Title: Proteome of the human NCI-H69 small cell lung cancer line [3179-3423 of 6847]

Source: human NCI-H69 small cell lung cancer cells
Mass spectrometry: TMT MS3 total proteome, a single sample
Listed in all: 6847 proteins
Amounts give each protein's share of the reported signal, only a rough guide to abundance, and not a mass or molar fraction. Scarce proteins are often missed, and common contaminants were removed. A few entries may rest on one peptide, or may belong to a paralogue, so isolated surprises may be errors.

RDH14, Retinol dehydrogenase 14  81 ppm
RCAN1, Calcipressin-1  81 ppm
PMS2, Mismatch repair endonuclease PMS2  81 ppm
TARBP2, RISC-loading complex subunit TARBP2  81 ppm
ZNF207, BUB3-interacting and GLEBS motif-containing protein ZNF207  81 ppm
STC2, Stanniocalcin-2  81 ppm
FBXO38, F-box only protein 38  81 ppm
SUN2, SUN domain-containing protein 2  81 ppm
NDUFA13, NADH dehydrogenase [ubiquinone] 1 alpha subcomplex subunit 13  81 ppm
CAND2, Cullin-associated NEDD8-dissociated protein 2  81 ppm
AAGAB, Alpha- and gamma-adaptin-binding protein p34  81 ppm
ZWINT, Outer kinetochore KNL1 complex subunit ZWINT  81 ppm
MYO1G, Unconventional myosin-Ig  81 ppm
ZC3H7B, Zinc finger CCCH domain-containing protein 7B  81 ppm
PPFIA3, Liprin-alpha-3  81 ppm
COG6, Conserved oligomeric Golgi complex subunit 6  81 ppm
MRPS16, Small ribosomal subunit protein bS16m  81 ppm
SYNJ2BP, Synaptojanin-2-binding protein  81 ppm
RAD51AP1, RAD51-associated protein 1  81 ppm
AKT1S1, Proline-rich AKT1 substrate 1  81 ppm
NRDC, Nardilysin  81 ppm
GLRX, Glutaredoxin-1  81 ppm
RPA3, Replication protein A 14 kDa subunit  80 ppm
HAUS6, HAUS augmin-like complex subunit 6  80 ppm
RTL8A, Retrotransposon Gag-like protein 8A  80 ppm
MTERF3, Transcription termination factor 3, mitochondrial  80 ppm
EIF4E2, Eukaryotic translation initiation factor 4E type 2  80 ppm
HAUS3, HAUS augmin-like complex subunit 3  80 ppm
HDHD3, Haloacid dehalogenase-like hydrolase domain-containing protein 3  80 ppm
PRPSAP2, Phosphoribosyl pyrophosphate synthase-associated protein 2  80 ppm
COMMD9, COMM domain-containing protein 9  80 ppm
OSBPL9, Oxysterol-binding protein-related protein 9  80 ppm
NCOA2, Nuclear receptor coactivator 2  80 ppm
YRDC, Threonylcarbamoyl-AMP synthase  80 ppm
RBM22, Pre-mRNA-splicing factor RBM22  80 ppm
LAMTOR2, Ragulator complex protein LAMTOR2  80 ppm
MRPL51, Large ribosomal subunit protein mL51  80 ppm
RABGEF1, Rab5 GDP/GTP exchange factor  80 ppm
TNS3, Tensin-3  80 ppm
BOLA3, BolA-like protein 3  80 ppm
TPRKB, EKC/KEOPS complex subunit TPRKB  80 ppm
MAD1L1, Mitotic spindle assembly checkpoint protein MAD1  80 ppm
VARS2, Valine--tRNA ligase, mitochondrial  80 ppm
DLX6, Homeobox protein DLX-6  80 ppm
EXOSC4, Exosome complex component RRP41  80 ppm
PRPF38B, Pre-mRNA-splicing factor 38B  80 ppm
CREB5, Cyclic AMP-responsive element-binding protein 5  79 ppm
AAMP, Angio-associated migratory cell protein  79 ppm
KIN, DNA/RNA-binding protein KIN17  79 ppm
ZBTB14, Zinc finger and BTB domain-containing protein 14  79 ppm
PFKFB2, 6-phosphofructo-2-kinase/fructose-2,6-bisphosphatase 2  79 ppm
GOLGA4, Golgin subfamily A member 4  79 ppm
DUS1L, tRNA-dihydrouridine(16/17) synthase [NAD(P)(+)]-like  79 ppm
ZCCHC3, Zinc finger CCHC domain-containing protein 3  79 ppm
RSRC2, Arginine/serine-rich coiled-coil protein 2  79 ppm
POP7, Ribonuclease P protein subunit p20  79 ppm
DAGLB, Diacylglycerol lipase-beta  79 ppm
HSPBP1, Hsp70-binding protein 1  79 ppm
ARMC1, Armadillo repeat-containing protein 1  79 ppm
ESRRA, Steroid hormone receptor ERR1  79 ppm
ALG9, Alpha-1,2-mannosyltransferase ALG9  79 ppm
BUD23, 18S rRNA (guanine-N(7))-methyltransferase  79 ppm
SUZ12, Polycomb protein SUZ12  79 ppm
CMC4, Cx9C motif-containing protein 4  79 ppm
APOO, MICOS complex subunit MIC26  79 ppm
KPNA6, Importin subunit alpha-7  79 ppm
ARIH1, E3 ubiquitin-protein ligase ARIH1  79 ppm
OS9, Protein OS-9  79 ppm
MMTAG2, Multiple myeloma tumor-associated protein 2  79 ppm
ARL3, ADP-ribosylation factor-like protein 3  79 ppm
TUT4, Terminal uridylyltransferase 4  79 ppm
RANBP9, Ran-binding protein 9  79 ppm
MAP1LC3B, Microtubule-associated protein 1 light chain 3 beta  79 ppm
DTL, Denticleless protein homolog  78 ppm
BAZ2A, Bromodomain adjacent to zinc finger domain protein 2A  78 ppm
ARPC1B, Actin-related protein 2/3 complex subunit 1B  78 ppm
PSMG3, Proteasome assembly chaperone 3  78 ppm
EFNB1, Ephrin-B1  78 ppm
SAAL1, Protein SAAL1  78 ppm
PARD3, Partitioning defective 3 homolog  78 ppm
WDR45, WD repeat domain phosphoinositide-interacting protein 4  78 ppm
MAP3K7, Mitogen-activated protein kinase kinase kinase 7  78 ppm
INTS7, Integrator complex subunit 7  78 ppm
PCBD2, Pterin-4-alpha-carbinolamine dehydratase 2  78 ppm
PUM2, Pumilio homolog 2  78 ppm
ARHGAP17, Rho GTPase-activating protein 17  78 ppm
GNL3L, Guanine nucleotide-binding protein-like 3-like protein  78 ppm
INPP1, Inositol polyphosphate 1-phosphatase  78 ppm
DDX55, ATP-dependent RNA helicase DDX55  78 ppm
KDM4B, Lysine-specific demethylase 4B  78 ppm
AASDHPPT, L-aminoadipate-semialdehyde dehydrogenase-phosphopantetheinyl transferase  78 ppm
DVL2, Segment polarity protein dishevelled homolog DVL-2  78 ppm
RMND1, Required for meiotic nuclear division protein 1 homolog  78 ppm
RAB3B, Ras-related protein Rab-3B  78 ppm
DPY30, Protein dpy-30 homolog  78 ppm
NDUFB9, NADH dehydrogenase [ubiquinone] 1 beta subcomplex subunit 9  78 ppm
ISL1, Insulin gene enhancer protein ISL-1  78 ppm
GTF3C5, General transcription factor 3C polypeptide 5  78 ppm
CEP43, Centrosomal protein 43  78 ppm
SPOUT1, 28S rRNA (uridine-N(3))-methyltransferase  77 ppm
COQ8A, Atypical kinase COQ8A, mitochondrial  77 ppm
ABHD12, Lysophosphatidylserine lipase ABHD12  77 ppm
AK6, Adenylate kinase isoenzyme 6  77 ppm
PPP2R5E, Serine/threonine-protein phosphatase 2A 56 kDa regulatory subunit epsilon isoform  77 ppm
ACBD7, Acyl-CoA-binding domain-containing protein 7  77 ppm
FAHD2A, Oxaloacetate tautomerase FAHD2A, mitochondrial  77 ppm
TMEM11, Transmembrane protein 11, mitochondrial  77 ppm
STAT5A, Signal transducer and activator of transcription 5A  77 ppm
CPN1, Carboxypeptidase N catalytic chain  77 ppm
SVIP, Small VCP/p97-interacting protein  77 ppm
PROX1, Prospero homeobox protein 1  77 ppm
ERCC2, General transcription and DNA repair factor IIH helicase subunit XPD  77 ppm
PRKD1, Serine/threonine-protein kinase D1  77 ppm
VPS26B, Vacuolar protein sorting-associated protein 26B  77 ppm
NCBP3, Nuclear cap-binding protein subunit 3  77 ppm
FBXO7, F-box only protein 7  77 ppm
NUDT16L1, Tudor-interacting repair regulator protein  77 ppm
WBP2, WW domain-binding protein 2  77 ppm
CCDC90B, Coiled-coil domain-containing protein 90B, mitochondrial  77 ppm
ARFGAP2, ADP-ribosylation factor GTPase-activating protein 2  77 ppm
MRPS17, Small ribosomal subunit protein uS17m  77 ppm
PNPO, Pyridoxine-5'-phosphate oxidase  77 ppm
MYH11, Myosin-11  77 ppm
THTPA, Thiamine-triphosphatase  77 ppm
TRPC4AP, Short transient receptor potential channel 4-associated protein  77 ppm
SRP19, Signal recognition particle 19 kDa protein  77 ppm
DYM, Dymeclin  77 ppm
DECR2, Peroxisomal 2,4-dienoyl-CoA reductase [(3E)-enoyl-CoA-producing]  76 ppm
SBF1, Myotubularin-related protein 5  76 ppm
VEZT, Vezatin  76 ppm
KIF3B, Kinesin-like protein KIF3B  76 ppm
MLH1, DNA mismatch repair protein Mlh1  76 ppm
NCOA7, Nuclear receptor coactivator 7  76 ppm
TSR2, Pre-rRNA-processing protein TSR2 homolog  76 ppm
WDR44, WD repeat-containing protein 44  76 ppm
HAUS1, HAUS augmin-like complex subunit 1  76 ppm
PREPL, Prolyl endopeptidase-like  76 ppm
CHID1, Chitinase domain-containing protein 1  76 ppm
PPP1R12B, Protein phosphatase 1 regulatory subunit 12B  76 ppm
PMVK, Phosphomevalonate kinase  76 ppm
FGD6, FYVE, RhoGEF and PH domain-containing protein 6  76 ppm
TLE3, Transducin-like enhancer protein 3  76 ppm
UNC119B, Protein unc-119 homolog B  76 ppm
RAB5A, Ras-related protein Rab-5A  76 ppm
SLC33A1, Acetyl-coenzyme A transporter 1  76 ppm
CCDC137, Coiled-coil domain-containing protein 137  76 ppm
SAMD9, Sterile alpha motif domain-containing protein 9  76 ppm
JMY, Junction-mediating and -regulatory protein  76 ppm
RAD9A, Cell cycle checkpoint control protein RAD9A  76 ppm
PPM1F, Protein phosphatase 1F  76 ppm
NCAPH2, Condensin-2 complex subunit H2  76 ppm
MED8, Mediator of RNA polymerase II transcription subunit 8  76 ppm
EP300, Histone acetyltransferase p300  76 ppm
ACBD6, Acyl-CoA-binding domain-containing protein 6  75 ppm
TMED1, Transmembrane emp24 domain-containing protein 1  75 ppm
USP4, Ubiquitin carboxyl-terminal hydrolase 4  75 ppm
LIN7A, Protein lin-7 homolog A  75 ppm
N4BP1, NEDD4-binding protein 1  75 ppm
TAF5, Transcription initiation factor TFIID subunit 5  75 ppm
MKRN2, E3 ubiquitin-protein ligase makorin-2  75 ppm
MAPK14, Mitogen-activated protein kinase 14  75 ppm
NFU1, NFU1 iron-sulfur cluster scaffold homolog, mitochondrial  75 ppm
PLPP6, Polyisoprenoid diphosphate/phosphate phosphohydrolase PLPP6  75 ppm
PWWP2A, PWWP domain-containing protein 2A  75 ppm
EARS2, Nondiscriminating glutamyl-tRNA synthetase EARS2, mitochondrial  75 ppm
PRKRIP1, PRKR-interacting protein 1  75 ppm
RPUSD3, Mitochondrial mRNA pseudouridine synthase RPUSD3  75 ppm
ASB9, Ankyrin repeat and SOCS box protein 9  75 ppm
SDE2, Splicing regulator SDE2  75 ppm
UBN1, Ubinuclein-1  75 ppm
KAT7, Histone acetyltransferase KAT7  74 ppm
SPR, Sepiapterin reductase  74 ppm
MRPS18A, Large ribosomal subunit protein mL66  74 ppm
RHPN2, Rhophilin-2  74 ppm
PRKCI, Protein kinase C iota type  74 ppm
MARF1, Meiosis regulator and mRNA stability factor 1  74 ppm
TRMT2A, tRNA (uracil-5-)-methyltransferase homolog A  74 ppm
PCIF1, mRNA (2'-O-methyladenosine-N(6)-)-methyltransferase  74 ppm
DCTN6, Dynactin subunit 6  74 ppm
PRKACB, cAMP-dependent protein kinase catalytic subunit beta  74 ppm
TRAPPC5, Trafficking protein particle complex subunit 5  74 ppm
LGALSL, Galectin-related protein  74 ppm
NUP42, Nucleoporin NUP42  74 ppm
TTC19, Tetratricopeptide repeat protein 19, mitochondrial  74 ppm
KDM6A, Lysine-specific demethylase 6A  74 ppm
ECSIT, Evolutionarily conserved signaling intermediate in Toll pathway, mitochondrial  74 ppm
PALM, Paralemmin-1  74 ppm
IMP3, U3 small nucleolar ribonucleoprotein protein IMP3  74 ppm
POLR3E, DNA-directed RNA polymerase III subunit RPC5  74 ppm
SPTBN4, Spectrin beta chain, non-erythrocytic 4  74 ppm
NUP88, Nuclear pore complex protein Nup88  74 ppm
ARL14EP, ARL14 effector protein  74 ppm
APPL1, DCC-interacting protein 13-alpha  74 ppm
SKP2, S-phase kinase-associated protein 2  74 ppm
MAD2L2, Mitotic spindle assembly checkpoint protein MAD2B  74 ppm
MARK2, Serine/threonine-protein kinase MARK2  74 ppm
EPPK1, Epiplakin  74 ppm
DMD, Dystrophin  74 ppm
DTX3L, E3 ubiquitin-protein ligase DTX3L  74 ppm
SSBP2, Single-stranded DNA-binding protein 2  74 ppm
CZIB, CXXC motif containing zinc binding protein  74 ppm
TMEM65, Transmembrane protein 65  74 ppm
CAMSAP1, Calmodulin-regulated spectrin-associated protein 1  74 ppm
WEE1, Wee1-like protein kinase  74 ppm
HEMK2, Methyltransferase HEMK2  73 ppm
PTPRF, Receptor-type tyrosine-protein phosphatase F  73 ppm
PTAR1, Protein prenyltransferase alpha subunit repeat-containing protein 1  73 ppm
AGO2, Protein argonaute-2  73 ppm
C2CD5, C2 domain-containing protein 5  73 ppm
NAPB, Beta-soluble NSF attachment protein  73 ppm
DHRS3, Short-chain dehydrogenase/reductase 3  73 ppm
NDUFAF7, Protein arginine methyltransferase NDUFAF7, mitochondrial  73 ppm
EBF4, Transcription factor COE4  73 ppm
NIF3L1, NIF3-like protein 1  73 ppm
LSM1, U6 snRNA-associated Sm-like protein LSm1  73 ppm
SEPHS1, Selenide, water dikinase 1  73 ppm
BPGM, Bisphosphoglycerate mutase  73 ppm
SNAP29, Synaptosomal-associated protein 29  73 ppm
SYNRG, Synergin gamma  73 ppm
GPAA1, GPI-anchor transamidase component GPAA1  73 ppm
GON7, EKC/KEOPS complex subunit GON7  73 ppm
COG3, Conserved oligomeric Golgi complex subunit 3  73 ppm
CASP6, Caspase-6  73 ppm
GUK1, Guanylate kinase  73 ppm
ZNF609, Zinc finger protein 609  73 ppm
OSBPL6, Oxysterol-binding protein-related protein 6  73 ppm
PGAM2, Phosphoglycerate mutase 2  73 ppm
PPFIA2, Liprin-alpha-2  73 ppm
IRGQ, Immunity-related GTPase family Q protein  73 ppm
MPHOSPH6, M-phase phosphoprotein 6  73 ppm
ARPC5L, Actin-related protein 2/3 complex subunit 5-like protein  73 ppm
ATAD1, Outer mitochondrial transmembrane helix translocase  72 ppm
SARM1, NAD(+) hydrolase SARM1  72 ppm
MRM3, rRNA methyltransferase 3, mitochondrial  72 ppm
PFDN5, Prefoldin subunit 5  72 ppm
HARS2, Histidine--tRNA ligase, mitochondrial  72 ppm
FIBP, Acidic fibroblast growth factor intracellular-binding protein  72 ppm
TBC1D9B, TBC1 domain family member 9B  72 ppm
TUBGCP5, Gamma-tubulin complex component 5  72 ppm
COG8, Conserved oligomeric Golgi complex subunit 8  72 ppm
PTPN13, Tyrosine-protein phosphatase non-receptor type 13  72 ppm
HERC1, Probable E3 ubiquitin-protein ligase HERC1  72 ppm
PGAP1, GPI inositol-deacylase  72 ppm
EIPR1, EARP and GARP complex-interacting protein 1  72 ppm
TBCEL, Tubulin-specific chaperone cofactor E-like protein  72 ppm